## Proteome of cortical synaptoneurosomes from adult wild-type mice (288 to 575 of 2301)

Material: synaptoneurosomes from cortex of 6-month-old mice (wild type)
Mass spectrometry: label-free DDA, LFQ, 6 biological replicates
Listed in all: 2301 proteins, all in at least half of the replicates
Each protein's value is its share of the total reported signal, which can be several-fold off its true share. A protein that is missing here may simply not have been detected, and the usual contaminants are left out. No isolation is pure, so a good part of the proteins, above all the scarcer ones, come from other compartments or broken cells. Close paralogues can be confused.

| Gene | Share (%) | Found in |
| --- | --- | --- |
| Cacna2d1 | 0.067 | 6/6 |
| Rab11b/Rab11a | 0.066 | 6/6 |
| Gda | 0.066 | 6/6 |
| Cdc42 | 0.065 | 6/6 |
| Macf1 | 0.065 | 6/6 |
| Wdr1 | 0.065 | 6/6 |
| Cyb5b | 0.064 | 6/6 |
| Idh2 | 0.064 | 6/6 |
| Ndufa5 | 0.064 | 6/6 |
| Ndufb8 | 0.064 | 6/6 |
| L1cam | 0.063 | 6/6 |
| Etfb | 0.063 | 6/6 |
| Ndufa6 | 0.063 | 6/6 |
| Hspa4 | 0.061 | 6/6 |
| Atp1b2 | 0.061 | 6/6 |
| Atp5if1 | 0.061 | 6/6 |
| Akap5 | 0.061 | 6/6 |
| Cisd1 | 0.06 | 6/6 |
| Pde2a | 0.06 | 6/6 |
| Atp12a | 0.06 | 5/6 |
| Ddah1 | 0.059 | 6/6 |
| Psd3 | 0.057 | 6/6 |
| Cyfip2 | 0.057 | 6/6 |
| Erc2 | 0.057 | 6/6 |
| Gnaq | 0.057 | 6/6 |
| Slc4a4 | 0.056 | 6/6 |
| Ppp3r1 | 0.056 | 6/6 |
| Ndufb5 | 0.056 | 6/6 |
| Slc25a11 | 0.056 | 6/6 |
| Nckap1 | 0.056 | 6/6 |
| Ndufs7 | 0.055 | 6/6 |
| Ank3 | 0.055 | 6/6 |
| Ndufb9 | 0.055 | 6/6 |
| Lrrc7 | 0.055 | 6/6 |
| Uba1 | 0.055 | 6/6 |
| Dpp6 | 0.054 | 6/6 |
| Arhgdia | 0.054 | 6/6 |
| Prkcg | 0.054 | 6/6 |
| Dctn2 | 0.054 | 6/6 |
| Rab14 | 0.054 | 6/6 |
| Stip1 | 0.054 | 6/6 |
| Rab6a | 0.054 | 6/6 |
| Dpp10 | 0.053 | 6/6 |
| Rab3c | 0.053 | 6/6 |
| Gprin1 | 0.053 | 6/6 |
| Uqcrq | 0.053 | 6/6 |
| Arf1/Arf3/Arf2 | 0.052 | 6/6 |
| Lonp1 | 0.052 | 6/6 |
| Cand1 | 0.051 | 6/6 |
| Mapk1 | 0.051 | 6/6 |
| Tubb3 | 0.051 | 6/6 |
| Capza2 | 0.051 | 6/6 |
| Ube2n | 0.051 | 6/6 |
| Ncam2 | 0.051 | 6/6 |
| Ak3 | 0.051 | 6/6 |
| Prkar2b | 0.051 | 6/6 |
| Cltb | 0.051 | 6/6 |
| Gpr158 | 0.051 | 6/6 |
| Iars2 | 0.051 | 6/6 |
| Actr3 | 0.05 | 6/6 |
| Atp6v1d | 0.05 | 6/6 |
| Tmod2 | 0.05 | 6/6 |
| Epb41l1 | 0.05 | 6/6 |
| Oxr1 | 0.05 | 6/6 |
| Cct2 | 0.05 | 6/6 |
| Camk2g | 0.049 | 6/6 |
| Acsl6 | 0.049 | 6/6 |
| Ppp1r9b | 0.049 | 6/6 |
| Cycs | 0.049 | 6/6 |
| Negr1 | 0.049 | 6/6 |
| Prrt2 | 0.048 | 6/6 |
| Slc6a11 | 0.048 | 6/6 |
| Atp5mg | 0.048 | 6/6 |
| Fasn | 0.048 | 6/6 |
| Uchl1 | 0.047 | 6/6 |
| Coro1a | 0.047 | 6/6 |
| Gng7 | 0.047 | 6/6 |
| Lasp1 | 0.047 | 6/6 |
| Pgrmc1 | 0.047 | 6/6 |
| Mpp2 | 0.046 | 6/6 |
| Epb41l2 | 0.046 | 6/6 |
| Cdh2 | 0.046 | 6/6 |
| Etfdh | 0.046 | 6/6 |
| Add2 | 0.045 | 6/6 |
| Crip2 | 0.045 | 6/6 |
| Ndufb4 | 0.045 | 6/6 |
| Cplx1 | 0.045 | 6/6 |
| Slc25a22 | 0.045 | 6/6 |
| Slc2a3 | 0.044 | 6/6 |
| Ttyh1 | 0.044 | 6/6 |
| Apoo | 0.044 | 6/6 |
| Usp5 | 0.044 | 6/6 |
| Gnaz | 0.043 | 6/6 |
| Pfkp | 0.043 | 6/6 |
| Pcca | 0.043 | 6/6 |
| Hadhb | 0.043 | 6/6 |
| Flot2 | 0.043 | 6/6 |
| Gphn | 0.043 | 6/6 |
| Ap1b1 | 0.043 | 6/6 |
| Prdx3 | 0.043 | 6/6 |
| Rab10 | 0.043 | 6/6 |
| Afg3l2 | 0.043 | 6/6 |
| Vapb | 0.042 | 6/6 |
| P4hb | 0.042 | 6/6 |
| Samm50 | 0.042 | 6/6 |
| Rap2b | 0.042 | 6/6 |
| Shank3 | 0.042 | 6/6 |
| Actn2 | 0.042 | 6/6 |
| Dlg1 | 0.042 | 6/6 |
| Aldh1l1 | 0.042 | 6/6 |
| Gdi2 | 0.042 | 6/6 |
| Ndufb3 | 0.042 | 6/6 |
| Pi4ka | 0.042 | 6/6 |
| Caskin1 | 0.041 | 6/6 |
| Dclk1 | 0.041 | 6/6 |
| Cap1 | 0.041 | 6/6 |
| Nipsnap2 | 0.041 | 6/6 |
| Mag | 0.041 | 6/6 |
| Chchd6 | 0.041 | 6/6 |
| Dbi | 0.04 | 6/6 |
| Cox6b1 | 0.04 | 6/6 |
| Ppp2ca | 0.04 | 6/6 |
| Rala | 0.04 | 6/6 |
| Acaa2 | 0.04 | 6/6 |
| Atp2b4 | 0.04 | 6/6 |
| Acot13 | 0.039 | 6/6 |
| Shank2 | 0.039 | 6/6 |
| Atp5mk | 0.039 | 6/6 |
| Septin9 | 0.039 | 6/6 |
| Dnm1l | 0.039 | 6/6 |
| Hras | 0.039 | 6/6 |
| Maob | 0.039 | 6/6 |
| Mtco1 | 0.039 | 6/6 |
| Atp5mf | 0.038 | 6/6 |
| Nefh | 0.038 | 6/6 |
| Cttn | 0.038 | 6/6 |
| Tst | 0.038 | 6/6 |
| Aldh7a1 | 0.038 | 6/6 |
| Ndufs5 | 0.038 | 6/6 |
| Efhd2 | 0.038 | 6/6 |
| Dnajc6 | 0.038 | 6/6 |
| Actr2 | 0.038 | 6/6 |
| Gnai1 | 0.038 | 6/6 |
| Nrcam | 0.038 | 6/6 |
| Gdap1l1 | 0.038 | 6/6 |
| Ptprd | 0.037 | 6/6 |
| Flot1 | 0.037 | 6/6 |
| Cct8 | 0.037 | 6/6 |
| Vps35 | 0.037 | 6/6 |
| Slc6a1 | 0.037 | 6/6 |
| Lsamp | 0.037 | 6/6 |
| Alcam | 0.037 | 6/6 |
| Rac1/Rac2 | 0.037 | 6/6 |
| Chchd3 | 0.036 | 6/6 |
| Auh | 0.036 | 6/6 |
| Fth1 | 0.036 | 6/6 |
| Csrp1 | 0.036 | 6/6 |
| Pcmt1 | 0.036 | 6/6 |
| Ndufa7 | 0.036 | 6/6 |
| Anks1b | 0.036 | 6/6 |
| Gnai2 | 0.036 | 6/6 |
| Dpysl4 | 0.036 | 6/6 |
| Cct6a | 0.036 | 6/6 |
| Dctn1 | 0.035 | 6/6 |
| Sgip1 | 0.035 | 6/6 |
| Hspa4l | 0.035 | 6/6 |
| Dnm2 | 0.035 | 6/6 |
| Ndufb11 | 0.035 | 6/6 |
| Cct3 | 0.034 | 6/6 |
| Shank1 | 0.034 | 6/6 |
| Dynll2 | 0.034 | 6/6 |
| Actr1a | 0.034 | 6/6 |
| Cadm1 | 0.034 | 6/6 |
| Aifm1 | 0.034 | 6/6 |
| Coro1c | 0.034 | 6/6 |
| Fscn1 | 0.034 | 6/6 |
| Git1 | 0.034 | 6/6 |
| Rab2a | 0.033 | 6/6 |
| Gdap1 | 0.033 | 6/6 |
| Ppfia3 | 0.033 | 6/6 |
| Ppp1cc | 0.033 | 6/6 |
| Rap1b | 0.033 | 6/6 |
| Ak4 | 0.033 | 6/6 |
| Ctbp1 | 0.033 | 6/6 |
| Ndufb1 | 0.033 | 6/6 |
| Fahd2a | 0.033 | 6/6 |
| Sfxn5 | 0.033 | 6/6 |
| Ivd | 0.033 | 6/6 |
| Dpysl3 | 0.033 | 6/6 |
| Atl1 | 0.033 | 6/6 |
| Ywhaq | 0.032 | 6/6 |
| Dlg3 | 0.032 | 6/6 |
| Prkaca | 0.032 | 6/6 |
| Phgdh | 0.032 | 6/6 |
| Atp8a1 | 0.032 | 6/6 |
| Vdac3 | 0.032 | 6/6 |
| Atp5f1d | 0.032 | 5/6 |
| Csnk2a1 | 0.032 | 6/6 |
| Phf24 | 0.032 | 6/6 |
| Syngr3 | 0.032 | 6/6 |
| Ywhab | 0.032 | 6/6 |
| Scn2a | 0.031 | 6/6 |
| Iqsec1 | 0.031 | 6/6 |
| Skp1 | 0.031 | 6/6 |
| Cyb5r3 | 0.031 | 6/6 |
| Bsg | 0.031 | 6/6 |
| Gnb2 | 0.031 | 6/6 |
| Ndufb7 | 0.031 | 6/6 |
| Sfxn1 | 0.031 | 6/6 |
| Park7 | 0.031 | 6/6 |
| Ap3b2 | 0.03 | 6/6 |
| Kgd4 | 0.03 | 6/6 |
| Ehd3 | 0.03 | 6/6 |
| Kif5c | 0.03 | 6/6 |
| Atp5f1e | 0.03 | 6/6 |
| Wdr7 | 0.03 | 6/6 |
| Pura | 0.03 | 6/6 |
| Nherf1 | 0.03 | 6/6 |
| Hint1 | 0.03 | 6/6 |
| Bri3bp | 0.029 | 6/6 |
| Acly | 0.029 | 6/6 |
| Sptb | 0.029 | 6/6 |
| Ndufa2 | 0.029 | 6/6 |
| Ctsd | 0.029 | 6/6 |
| Lin7a | 0.029 | 6/6 |
| Glod4 | 0.029 | 6/6 |
| Maoa | 0.029 | 6/6 |
| Echs1 | 0.029 | 6/6 |
| Mapre3 | 0.029 | 6/6 |
| Rab5a | 0.029 | 6/6 |
| Necap1 | 0.029 | 6/6 |
| Napa | 0.029 | 6/6 |
| Slc4a10 | 0.029 | 6/6 |
| Add3 | 0.028 | 6/6 |
| Bphl | 0.028 | 6/6 |
| Pip5k1c | 0.028 | 6/6 |
| Camk2d | 0.028 | 6/6 |
| Stmn1 | 0.028 | 6/6 |
| Cox7c | 0.028 | 6/6 |
| Rhob | 0.028 | 6/6 |
| Tln2 | 0.028 | 6/6 |
| Mthfd1l | 0.028 | 6/6 |
| Eef2 | 0.028 | 6/6 |
| Rgs7 | 0.028 | 6/6 |
| Pccb | 0.027 | 6/6 |
| Cask | 0.027 | 6/6 |
| Cdh13 | 0.027 | 6/6 |
| Hsph1 | 0.027 | 6/6 |
| Ppa2 | 0.027 | 6/6 |
| Agk | 0.027 | 6/6 |
| Gng12 | 0.027 | 6/6 |
| Dpysl5 | 0.027 | 6/6 |
| Oat | 0.027 | 6/6 |
| Hbb-b1/Hbb-b2 | 0.027 | 6/6 |
| Dnm3 | 0.027 | 6/6 |
| Atp6v1g2 | 0.027 | 6/6 |
| Scamp5 | 0.027 | 6/6 |
| Gk | 0.027 | 6/6 |
| Exog | 0.027 | 6/6 |
| Omg | 0.027 | 6/6 |
| Capzb | 0.027 | 6/6 |
| Ryr2 | 0.027 | 6/6 |
| Qdpr | 0.027 | 6/6 |
| Itpr1 | 0.027 | 6/6 |
| Iqsec2 | 0.027 | 6/6 |
| Arpc1a | 0.027 | 6/6 |
| Cd9 | 0.026 | 6/6 |
| Mtarc2 | 0.026 | 6/6 |
| Pcsk1n | 0.026 | 6/6 |
| Ablim2 | 0.026 | 6/6 |
| Skt | 0.026 | 6/6 |
| Scamp1 | 0.026 | 6/6 |
| Cap2 | 0.026 | 6/6 |
| Eci1 | 0.026 | 6/6 |
| Map1lc3b | 0.026 | 6/6 |
| Kcnab2 | 0.026 | 6/6 |
| Me3 | 0.026 | 6/6 |
| Lgi1 | 0.026 | 6/6 |
| Atp1b3 | 0.026 | 6/6 |
| Taldo1 | 0.025 | 6/6 |
| Prkar2a | 0.025 | 6/6 |
| Stx12 | 0.025 | 6/6 |
| Acsbg1 | 0.025 | 6/6 |
| Hpcal4 | 0.025 | 6/6 |
| Mx1 | 0.025 | 4/6 |
| Plxna4 | 0.025 | 6/6 |
| Myl6 | 0.025 | 6/6 |
| Slc1a4 | 0.024 | 6/6 |